Rbm47 (RNA-binding protein 47) in Mus musculus

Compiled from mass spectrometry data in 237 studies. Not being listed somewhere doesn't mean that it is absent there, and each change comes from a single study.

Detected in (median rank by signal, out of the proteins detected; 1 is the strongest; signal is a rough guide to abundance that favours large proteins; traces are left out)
- cecal contents (microbial community with Mus musculus): #320 of 1800 (1 study)
- colon (Mus musculus with Citrobacter rodentium): #780 of 4700 (1 study)
- Paneth cells (Mus musculus with Salmonella enterica): #820 of 4600 (1 study)
- Paneth cells: #830 of 4600 (1 study)
- small intestine: #980 of 6000 (2 studies, 890 to 1100)
- gastric epithelial cells: #860 of 4400 (1 study)
- intestinal epithelial cells: #1100 of 7300 (1 study)
- intestinal organoids: #910 of 4600 (3 studies, 870 to 940)
- small intestine epithelium: #940 of 4200 (2 studies, 810 to 1100)
- cecum: #940 of 4200 (1 study)
- submandibular gland: #900 of 3900 (1 study)
- proximal colon: #1200 of 5900 (1 study)
- ileum: #960 of 3800 (2 studies, 860 to 1100)
- colon epithelium (Mus musculus with Citrobacter rodentium): #1200 of 6300 (1 study)
- kidney medullary cells: #1000 of 4200 (1 study)
- distal colon: #1300 of 6000 (1 study)
- jejunum: #1200 of 5400 (3 studies, 1000 to 1800)
- lacrimal gland: #670 of 1500 (1 study)
- N9 microglia: #1400 of 6300 (1 study)
- colon epithelial cells: #1200 of 4700 (5 studies, 950 to 1600)
- intestine: #1500 of 6000 (4 studies, 900 to 2800)
- blastocyst: #1300 of 4300 (4 studies, 940 to 2900)
- pancreas: #1400 of 4800 (4 studies, 320 to 2000)
- AML12 cells: #1300 of 4100 (3 studies, 920 to 2200)
- MutuDC cells: #1700 of 6400 (1 study)
- lung adenocarcinoma cells: #1500 of 5500 (1 study)
- large intestine: #1800 of 7300 (1 study)
- KP-1 cells: #1300 of 3600 (1 study)
- kidney: #1500 of 5500 (20 studies, middle half 1200 to 1700)
- pancreatic epithelial cells: #1600 of 5400 (1 study)
- pancreatic islets: #1800 of 7200 (4 studies, 1500 to 2900)
- small cell lung cancer cells: #1700 of 5700 (1 study)
- iKras PDAC cells: #1600 of 5100 (1 study)
- colon crypt stem cells: #970 of 1600 (1 study)
- cultured microglia: #2000 of 7000 (1 study)
- kidney tubules: #1900 of 6100 (2 studies, 1600 to 2200)
- pancreatic cancer cells: #2100 of 7100 (1 study)
- liver: #1800 of 5200 (71 studies, middle half 1600 to 2200)
- bone marrow-derived macrophages: #1900 of 5600 (10 studies, middle half 1700 to 2200)
- colon: #1600 of 3700 (10 studies, middle half 1500 to 1700)
- colon absorptive progenitor cells: #1000 of 1600 (1 study)
- hepatocytes: #1800 of 4900 (4 studies, 1100 to 2200)
- stomach: #2300 of 7700 (3 studies, 1900 to 2900)
- mIMCD-3 cells: #1900 of 5100 (2 studies, 1600 to 2200)
- KPK cells: #1600 of 3700 (1 study)
- sublingual gland: #1700 of 3900 (1 study)
- immortalized bone marrow-derived macrophages: #2000 of 5400 (2 studies, 1100 to 3000)
- pancreatic cancer organoids: #2000 of 5100 (1 study)
- alveolar type 2 cells: #1800 of 3700 (1 study)
- reprogrammed hepatocytes: #1900 of 3800 (1 study)
- LM3 cells: #2300 of 5800 (1 study)
- adipose tissue: #2500 of 6500 (1 study)
- cortical thymic epithelial cells: #1700 of 2900 (1 study)
- sperm: #2100 of 4200 (1 study)
- IMG microglial cells: #2900 of 7700 (2 studies, 2800 to 3000)
- BV-2 cells: #2600 of 6100 (4 studies, 1500 to 4200)
- brain endothelial cells: #2900 of 7200 (1 study)
- MIN6 cells: #3100 of 8300 (1 study)
- J774A.1 cells: #2700 of 5900 (1 study)
- embryo: #2700 of 5700 (1 study)
- preosteoclasts: #2700 of 5600 (1 study)
- epididymal white adipose tissue: #2800 of 5900 (2 studies, 2500 to 3100)
- primary hepatocytes: #2600 of 4900 (2 studies, 2300 to 2900)
- macrophages: #2800 of 5500 (2 studies, 2300 to 3400)
- glomerulus: #2500 of 4200 (3 studies, 1900 to 3500)
- peritoneal macrophages: #3200 of 6800 (1 study)
- gonadal adipose tissue: #3200 of 6400 (1 study)
- osteoclasts: #2300 of 3400 (1 study)
- podocytes: #3400 of 7400 (1 study)
- RAW264.7 cells: #3000 of 5700 (2 studies, 2700 to 3300)
- spinal cord macrophages: #3700 of 8400 (1 study)
- embryonic fibroblasts: #3400 of 6900 (3 studies, 2100 to 4000)
- immortalized macrophages: #2900 of 4900 (1 study)
- ovary: #3300 of 5900 (1 study)
- gonadal white adipocytes: #3700 of 7600 (1 study)
- brain: #3900 of 8300 (2 studies, 3100 to 4800)
- brown adipose tissue: #3000 of 4700 (5 studies, 2100 to 3700)
- visceral adipose tissue: #4300 of 8700 (1 study)
- BMA3.1A7 cells: #3500 of 5500 (1 study)
- subcutaneous white adipose tissue: #3900 of 7100 (2 studies, 3600 to 4200)
- glomeruli: #4700 of 9700 (1 study)
- bone marrow inflammatory monocytes: #3900 of 6700 (1 study)
- microglia: #3900 of 6500 (6 studies, 2100 to 5100)
- subcutaneous adipose tissue: #4600 of 8700 (1 study)
- Hepa 1-6 cells: #3800 of 6100 (2 studies, 2700 to 5000)
- embryonic stem cells: #4000 of 6400 (7 studies, 2300 to 4700)
- hepatoma cells: #4700 of 8600 (1 study)
- lung: #4800 of 8200 (6 studies, 3600 to 5900)
- cortical astrocytes: #4300 of 6500 (1 study)
- CGR8 cells: #4200 of 6000 (1 study)
- splenic red pulp macrophages: #4400 of 6400 (1 study)
- hippocampus: #4700 of 6800 (1 study)
- thymus: #5400 of 8000 (1 study)
- kidney glomerulus: #5900 of 8800 (1 study)

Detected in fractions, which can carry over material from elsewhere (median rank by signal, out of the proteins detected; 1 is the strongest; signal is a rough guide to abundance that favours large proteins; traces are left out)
- iKras PDAC cells, RNA-bound proteins (OOPS interface): #180 of 2200 (1 study)
- liver, nucleus: #260 of 2800 (1 study)
- liver, pericentric heterochromatin: #340 of 2100 (1 study)
- liver, extracellular matrix: #610 of 2800 (1 study)
- intestinal organoids, mitochondria: #620 of 2700 (1 study)
- liver, cytoplasm: #1800 of 6600 (1 study)

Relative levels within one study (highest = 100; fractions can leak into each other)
- kidney 100, liver 84, brain 28
- blastocyst 100, morula 34, 8-cell embryo 27
- cultured microglia 100, BV-2 cells 74, microglia 21
- kidney 100, liver 84, brain 20
- small intestine 100, kidney 66, large intestine 65, stomach 46, down to lung 11

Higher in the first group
- 8-cell embryo vs 4-cell embryo [mouse oocytes and preimplantation embryos]: quantified only in 8-cell (n=3)
- TLR9 ligand added vs none, in wild-type B cells stimulated with anti-IgM and anti-CD40 [splenic CD23+ B cells from mice, purified and stimulated in vitro]: 5.9x (n=4)
- TLR9 ligand added vs none, in Rock1 knockout B cells stimulated with anti-IgM and anti-CD40 [splenic CD23+ B cells from mice, purified and stimulated in vitro]: 5.3x (n=4)
- blastocyst vs full-grown oocyte [blastocysts from C57BL/6J female x PWK/PhJ male mice, cultured in vitro from 8-cell embryos vs full-grown oocytes of C57BL/6J female mice]: quantified only in Blastocyst (n=2)
- mTOR inhibitor (2 days) vs normal E4.5 [single pre-implantation mouse embryos]: 1.7x (n=5)
- Compound 27 Elovl1 inhibitor (5 days) vs vehicle [cytoplasmic fraction of bone marrow cells from INR leukemic mice co-cultured with bone marrow endothelial cells]: 1.5x (n=3)
- Klhl13 and Dusp9 heterozygous deletion vs XX wild type [female 1.8 XX mouse embryonic stem cells]: 2.8x (n=6)
- 2i + LIF medium vs serum + LIF medium [chromatin purified by SPACE from 46C mouse embryonic stem cells]: 2.1x (n=2)
- Lsd1 knockout vs wild type [mouse CCE embryonic stem cells]: 1.3x (n=4)
- Elp3 knockout vs control, both DMSO [mouse EPP2 pancreatic cancer cells with doxycycline-induced Cas9]: 1.5x (n=5)
- Elp3 knockout vs control, both with 50 nM rapamycin [mouse EPP2 pancreatic cancer cells with doxycycline-induced Cas9]: 1.7x (n=5)
- 50 nM rapamycin (40 h) vs DMSO in Ctu1 knockout cells [mouse EPP2 pancreatic cancer cells with doxycycline-induced Cas9]: 1.6x (n=5)
- 50 nM rapamycin (40 h) vs DMSO in Elp3 knockout cells [mouse EPP2 pancreatic cancer cells with doxycycline-induced Cas9]: 1.6x (n=5)
- medium from Atg7 knockout adipocytes vs medium from wild type adipocytes, both on high-fat diet [medium conditioned for 24 h by gonadal white adipose tissue adipocytes from high-fat-diet-fed mice]: 1.7x (n=4)
- Pam3CSK4 priming then transfected Kdo2-lipid A vs untreated [immortalized bone-marrow-derived macrophages from mice]: 1.6x (n=3)
- Mycobacterium tuberculosis infection (MOI 5, 24 h) vs uninfected [J774.2 mouse macrophage cells]: 1.6x (n=3)
- 4 weeks vs 1 week of age [kidney of C57BL/6J mice]: 1.5x (n=10)
- 4 weeks vs 1 week of age [liver of C57BL/6J mice]: 1.9x (n=10)
- siRNA knockdown vs negative control siRNA [cultured NG2-positive pericytes from mouse skin]: 2.3x (n=3)
- 24 h 2D culture of primary hepatocytes vs whole liver [primary hepatocytes isolated from liver of adult male C57BL/6NTac mice and 2D-cultured vs liver of adult male C57BL/6NTac mice]: 1.9x (n=8)
- cold (5 °C) vs thermoneutral (30 °C), 3 weeks [subcutaneous white adipose tissue of male C57BL/6J mice]: 1.7x (n=5)

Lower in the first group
- high-fat diet vs normal chow diet [interscapular brown adipose tissue of mice]: 1.5x (n=4)
- wild-type C. rodentium-attached cells (6 dpi) vs uninfected [EpCAM+ colonic epithelial cells sorted from distal colon of C57BL/6 mice]: 2.4x (n=3)
- CRM12 C. rodentium-attached cells (6 dpi) vs uninfected [EpCAM+ colonic epithelial cells sorted from distal colon of C57BL/6 mice]: 2.3x (n=3)
- C. rodentium-attached vs non-attached cells, CRM12 infection at 6 dpi [EpCAM+ colonic epithelial cells sorted from distal colon of C57BL/6 mice]: 1.4x (n=3)
- ZNG1 mutant vs wild type, both with Beng50 [cultured mouse cells with mutant ZNG1 vs cultured mouse cells with wild-type ZNG1]: 1.5x (n=4)
- wild-type LSD1 rescue vs Lsd1 knockout [mouse CCE embryonic stem cells]: 1.4x (n=4)
- catalytic-mutant LSD1 (A540E/K662A) rescue vs Lsd1 knockout [mouse CCE embryonic stem cells]: 1.4x (n=4)
- 96 h vs 0 h [mouse embryonic stem cell-derived gastruloids]: 1.8x (n=3)
- 120 h vs 0 h [mouse embryonic stem cell-derived gastruloids]: quantified only in 0 h (n=3)
- 48 h vs 0 h [mouse embryonic stem cell-derived gastruloids]: 2.1x (n=3)
- 72 h vs 0 h [mouse embryonic stem cell-derived gastruloids]: 1.9x (n=3)
- 6-AN/Cys@ZIF-8 (24 h) vs untreated [mouse Hepa1-6 hepatoma cells]: 2.1x (n=4)
- LPS (24 h) vs untreated, in MARCKS knockout cells [immortalized mouse macrophages with CRISPR MARCKS knockout]: 2.8x (n=3)
- Foxn1 overexpression vs GFP control, both in hypoxia [cultured mouse keratinocytes co-cultured with dermal fibroblasts]: 1.6x
- unilateral ureteral obstruction vs sham operation [kidney of adult mice]: 4.4x (n=5)
- DEN-induced tumor vs saline-treated liver [mitochondria isolated from liver of adult C3H/HeJ mice]: 2.7x (n=8)
- SEKI melanoma xenograft cachexia vs tumour-free controls, males [liver of BALB/c nude mice]: 1.3x (n=2)
- CCl4 vs olive oil control [liver of male C57BL/6 mice]: 1.3x (n=3)

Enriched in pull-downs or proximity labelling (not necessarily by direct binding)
- astrocyte TurboID pull-down vs tdTomato control pull-down, both LPS-injected [streptavidin pull-downs of biotinylated proteins from cortex of adult mice with astrocyte-specific AAV expression]: 6.2x (n=3)
- UV cross-linked vs non-cross-linked, wild type [RNA-bound peptides from brain cells of 12-week-old wild-type and R6/2 Huntington's disease model mice]: quantified only in WT UV (n=5)
- UV cross-linked vs non-cross-linked, R6/2 model [RNA-bound peptides from brain cells of 12-week-old wild-type and R6/2 Huntington's disease model mice]: quantified only in HD UV (n=5)

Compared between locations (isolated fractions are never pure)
- distal vs proximal colon epithelium [Mus musculus]: 1.7x lower (n=4)
- kidney vs brain [Mus musculus]: 3.5x higher (n=2)
- kidney vs brain [Mus musculus]: 5x higher (n=2)
- liver vs brain [Mus musculus]: 3x higher (n=2)
- liver vs brain [Mus musculus]: 4.2x higher (n=2)
- lung vs liver, ZT7 [Mus musculus nuclear extract]: 7.4x lower (n=3)
- pDC vs cDC1 [Mus musculus]: 2x higher (n=4)
- pDC vs cDC2 [Mus musculus]: 1.7x higher (n=4)

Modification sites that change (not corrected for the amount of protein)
- Y283 phosphotyrosine (Q91WT8): Fgfr2 lacking exon 18 vs full-length Fgfr2 [mouse NMuMG mammary epithelial cells stably expressing the indicated construct]: 4.2x lower (n=3)